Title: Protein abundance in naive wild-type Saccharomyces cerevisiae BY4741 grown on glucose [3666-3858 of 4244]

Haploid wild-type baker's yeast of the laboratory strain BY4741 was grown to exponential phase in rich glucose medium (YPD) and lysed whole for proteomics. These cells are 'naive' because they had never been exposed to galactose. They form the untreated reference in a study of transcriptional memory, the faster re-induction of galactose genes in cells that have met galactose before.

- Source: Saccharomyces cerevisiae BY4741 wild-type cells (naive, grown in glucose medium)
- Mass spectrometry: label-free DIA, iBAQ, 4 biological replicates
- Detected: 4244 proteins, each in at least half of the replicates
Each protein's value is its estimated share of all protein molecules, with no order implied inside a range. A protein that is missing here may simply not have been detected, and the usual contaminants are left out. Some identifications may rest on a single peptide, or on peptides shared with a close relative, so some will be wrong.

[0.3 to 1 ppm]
AIM34 (Altered inheritance of mitochondria protein 34, mitochondrial); AIM4 (Altered inheritance of mitochondria protein 4); ALG8 (Dolichyl pyrophosphate Glc1Man9GlcNAc2 alpha-1,3-glucosyltransferase); ALK1 (Serine/threonine-protein kinase Haspin homolog ALK1); ANY1 (Scramblase ANY1); APJ1 (J domain-containing protein APJ1); AQR1 (Probable transporter AQR1); ARP1 (Centractin); ASI3 (Probable ERAD-associated E3 ubiquitin-protein ligase ASI1); ATG26 (Sterol 3-beta-glucosyltransferase); ATG29 (Autophagy-related protein 29); ATG31 (Autophagy-related protein 31); ATG4 (Cysteine protease ATG4); ATG40 (Autophagy-related protein 40); ATS1 (Protein KTI13); AVT4 (Vacuolar amino acid transporter 4).
AYT1 (Trichothecene 3-O-acetyltransferase); BCH2 (Protein BCH2); CCZ1 (Vacuolar fusion protein CCZ1); CDC4 (Cell division control protein 4); CDC43 (Geranylgeranyl transferase type-1 subunit beta); CDC45 (Cell division control protein 45); CDC7 (Cell division control protein 7); CHS6 (Chitin biosynthesis protein CHS6); CIN4 (GTP-binding protein CIN4); CRM2 (Homeostatic regulator of DAG); CRR1 (Probable glycosidase CRR1); CSN9 (COP9 signalosome complex subunit 9); CUE3 (RQC trigger complex subunit CUE3); CWC22 (Pre-mRNA-splicing factor CWC22); CWC23 (Pre-mRNA-splicing factor CWC23); CYC7 (Cytochrome c isoform 2).
DAL81 (Transcriptional activator protein DAL81); EAF7 (Chromatin modification-related protein EAF7); ECM22 (Sterol regulatory element-binding protein ECM22); ECM3 (Protein ECM3); EMP46 (Protein EMP46); EOS1 (N-glycosylation protein EOS1); EPL1 (Enhancer of polycomb-like protein 1); ERV15 (ER-derived vesicles protein ERV15); ESC8 (Protein ESC8); FAA2 (Long-chain-fatty-acid--CoA ligase 2); FAR11 (Factor arrest protein 11); FDO1 (Protein FDO1); FIG4 (Polyphosphoinositide phosphatase); FIT2 (Facilitator of iron transport 2); FMP27 (Protein FMP27, mitochondrial); FMP32 (Protein FMP32, mitochondrial).
FMT1 (Methionyl-tRNA formyltransferase, mitochondrial); FRE7 (Ferric/cupric reductase transmembrane component 7); GDB1 (Glycogen debranching enzyme); GEP7 (Genetic interactor of prohibitin 7, mitochondrial); GIS3 (Protein GIS3); GPC1 (Glycerophosphocholine acyltransferase 1); GPI10 (GPI mannosyltransferase 3); GRC3 (Polynucleotide 5'-hydroxyl-kinase GRC3); GRR1 (SCF E3 ubiquitin ligase complex F-box protein GRR1); GUT1 (Glycerol kinase); HAL9 (Halotolerance protein 9); HER1 (HMG2-induced ER-remodeling protein 1); HIR1 (Protein HIR1); HLR1 (Protein HLR1); HSV2 (SVP1-like protein 2); ICT1 (1-acylglycerol-3-phosphate O-acyltransferase ICT1).
INA17 (Inner membrane assembly complex subunit 17); JJJ2 (J protein JJJ2); KAR3 (Kinesin-like protein KAR3); LAM1 (Membrane-anchored lipid-binding protein LAM1); LAM5 (Membrane-anchored lipid-binding protein LAM5); MCP2 (ABC1 family protein MCP2); MGR2 (Protein MGR2); MLH1 (DNA mismatch repair protein MLH1); MON1 (Vacuolar fusion protein MON1); MPH1 (ATP-dependent DNA helicase MPH1); MPT5 (Suppressor protein MPT5); MRM1 (rRNA methyltransferase 1, mitochondrial); MRPL31 (Large ribosomal subunit protein mL60); MSB3 (GTPase-activating protein GYP3); MSE1 (Glutamate--tRNA ligase, mitochondrial); MSH3 (DNA mismatch repair protein MSH3).
MTC2 (Maintenance of telomere capping protein 2); NAM2 (Leucine--tRNA ligase, mitochondrial); NBP1 (NAP1-binding protein); NDE2 (External NADH-ubiquinone oxidoreductase 2, mitochondrial); NSE1 (Non-structural maintenance of chromosomes element 1); NTR2 (Pre-mRNA-splicing factor NTR2); NUD1 (Protein NUD1); OCT1 (Mitochondrial intermediate peptidase); OMS1 (Methyltransferase OMS1, mitochondrial); PAC11 (WD repeat-containing protein PAC11); PCP1 (Rhomboid protein 1, mitochondrial); PDR15 (ATP-dependent permease PDR15); PET112 (Glutamyl-tRNA(Gln) amidotransferase subunit B, mitochondrial); PEX7 (Peroxisomal targeting signal 2 receptor); PKH3 (Serine/threonine-protein kinase PKH3); POP3 (Ribonucleases P/MRP protein subunit POP3).
POP4 (RNases MRP/P 32.9 kDa subunit); PPE1 (Protein phosphatase methylesterase 1); PRM4 (Pheromone-regulated membrane protein 4); PRP16 (Pre-mRNA-splicing factor ATP-dependent RNA helicase PRP16); PRP18 (Pre-mRNA-splicing factor 18); PRP31 (Pre-mRNA-processing factor 31); PRP6 (Pre-mRNA-splicing factor 6); PRR1 (Serine/threonine-protein kinase PRR1); PRY1 (Protein PRY1); PUS2 (tRNA pseudouridine(27/28) synthase); QRI7 (tRNA N6-adenosine threonylcarbamoyltransferase, mitochondrial); RAD10 (DNA repair protein RAD10); RGA1 (Rho-type GTPase-activating protein 1); RGP1 (Guanine nucleotide exchange factor subunit RGP1); RIC1 (Guanine nucleotide exchange factor subunit RIC1); RIF1 (Telomere length regulator protein RIF1).
RIM15 (Serine/threonine-protein kinase RIM15); RMI1 (RecQ-mediated genome instability protein 1); RMR1 (Reduced meiotic recombination protein 1); RTP1 (RNA polymerase II assembly factor RTP1); SAC3 (Nuclear mRNA export protein SAC3); SAS4 (Something about silencing protein 4); SAT4 (Serine/threonine-protein kinase HAL4/SAT4); SAY1 (Steryl acetyl hydrolase 1); SCC2 (Sister chromatid cohesion protein 2); SCC4 (MAU2 chromatid cohesion factor homolog); SEC59 (Dolichol kinase); SFP1 (Transcription factor SFP1); SLM5 (Asparagine--tRNA ligase, mitochondrial); SLN1 (Osmosensing histidine protein kinase SLN1); SLS1 (Sigma-like sequence protein 1, mitochondrial); SLX8 (E3 ubiquitin-protein ligase complex SLX5-SLX8 subunit SLX8).
SMC5 (Structural maintenance of chromosomes protein 5); SMC6 (Structural maintenance of chromosomes protein 6); SMF1 (Manganese transporter SMF1); SND1 (SRP-independent targeting protein 1); SNM1 (Ribonuclease MRP protein subunit SNM1); SNT1 (Probable DNA-binding protein SNT1); SPC72 (Gamma tubulin complex adapter SPC72); SPC98 (Spindle pole body component SPC98); SPO14 (Phospholipase D1); SRD1 (Pre-rRNA-processing protein SRD1); SRO77 (Lethal(2) giant larvae protein homolog SRO77); SSH4 (Protein SSH4); SSK1 (Osmolarity two-component system protein SSK1); STP2 (Transcription factor STP2); SUL2 (Sulfate permease 2); SUR1 (Mannosyl phosphorylinositol ceramide synthase SUR1).
SWC3 (SWR1-complex protein 3); SWE1 (Mitosis inhibitor protein kinase SWE1); SWI4 (Regulatory protein SWI4); SWR1 (Helicase SWR1); SWS2 (Small ribosomal subunit protein uS13m); SWT1 (Transcriptional protein SWT1); TEL2 (Telomere length regulation protein TEL2); TGS1 (Trimethylguanosine synthase); THP3 (Protein THP3); TOR2 (Serine/threonine-protein kinase TOR2); TPP1 (Polynucleotide 3'-phosphatase); TRE2 (Putative zinc metalloprotease TRE2); TTI1 (TEL2-interacting protein 1); TY1B-MR1 (Transposon Ty1-MR1 Gag-Pol polyprotein); UBP5 (Ubiquitin carboxyl-terminal hydrolase 5); UBP7 (Ubiquitin carboxyl-terminal hydrolase 7).
ULS1 (ATP-dependent helicase ULS1); UPC2 (Sterol uptake control protein 2); URN1 (Pre-mRNA-splicing factor URN1); VAC7 (Vacuolar segregation protein 7); VAM6 (Vacuolar morphogenesis protein 6); VAR1 (Small ribosomal subunit protein uS3m); VBA1 (Vacuolar basic amino acid transporter 1); VID24 (GID complex substrate-recognition subunit 4); VPS3 (Vacuolar protein sorting-associated protein 3); VPS64 (Vacuolar protein sorting-associated protein 64); YCG1 (Condensin complex subunit 3); YCL049C (Uncharacterized protein YCL049C); YCS4 (Condensin complex subunit 1); YDL057W (Putative uncharacterized protein YDL057W); YDL180W (Uncharacterized membrane protein YDL180W); YDR514C (Uncharacterized protein YDR514C).
YGR021W (Probable transcriptional regulatory protein HAH1); YGR127W (Uncharacterized protein YGR127W); YIL067C (Uncharacterized protein YIL067C); YJL193W (Uncharacterized transporter YJL193W); YJR011C (Uncharacterized protein YJR011C); YKL018C-A (Uncharacterized protein YKL018C-A); YKR078W (Uncharacterized protein YKR078W); YLR326W (Uncharacterized membrane protein YLR326W); YND1 (Golgi apyrase); YNL144C (Uncharacterized protein YNL144C); YNR048W (Phospholipid-transporting ATPase accessory subunit CRF1); YNR061C (Uncharacterized vacuolar membrane protein YNR061C); YOL036W (Uncharacterized protein YOL036W); YOR022C (Probable phospholipase YOR022C, mitochondrial); YPL034W (Uncharacterized protein YPL034W); YPL071C (Uncharacterized protein YPL071C).
YPS7 (Aspartic proteinase yapsin-7).